# Nucleolar protein 56 (AM593_02179) in Mytilus galloprovincialis

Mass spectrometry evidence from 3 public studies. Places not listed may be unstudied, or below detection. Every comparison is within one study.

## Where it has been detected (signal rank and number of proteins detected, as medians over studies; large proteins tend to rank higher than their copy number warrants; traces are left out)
hemocytes [rank 300 of 1100 (1 study)]
gill [rank 990 of 3600 (1 study)]
oocytes [rank 1100 of 2700 (1 study)]